## OCIAD1 (OCIA domain containing 1), Chlorocebus sabaeus

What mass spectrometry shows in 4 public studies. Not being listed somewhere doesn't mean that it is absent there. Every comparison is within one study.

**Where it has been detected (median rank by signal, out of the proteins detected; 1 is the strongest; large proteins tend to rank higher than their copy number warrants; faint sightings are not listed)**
- COS-7 cells: rank 1300 of 7900 (1 study)
- Vero E6 cells (Chlorocebus sabaeus with Severe acute respiratory syndrome coronavirus 2): rank 1800 of 4400 (3 studies, 650 to 3800)
- Vero E6 cells: rank 2100 of 5100 (2 studies, 860 to 3300)